== Retinoic acid-induced protein 2 (Rai2) in Mus musculus ==

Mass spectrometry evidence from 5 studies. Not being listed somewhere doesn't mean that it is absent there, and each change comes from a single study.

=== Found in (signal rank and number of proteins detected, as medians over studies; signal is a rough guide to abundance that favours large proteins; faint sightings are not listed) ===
  testis | rank 4500 of 8400 (1 study)
  MIN6 cells | rank 5500 of 8300 (1 study)

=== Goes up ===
  kidney of C57BL/6J mice | 4 weeks vs 1 week of age | 1.9-fold (n=10)

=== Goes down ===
  decellularized extracellular matrix of colon from mice | DSS colitis day 10 vs healthy | 1.9-fold (n=5)
  right ventricle of mice | Pkp2 conditional knockout vs control | 2-fold (n=5)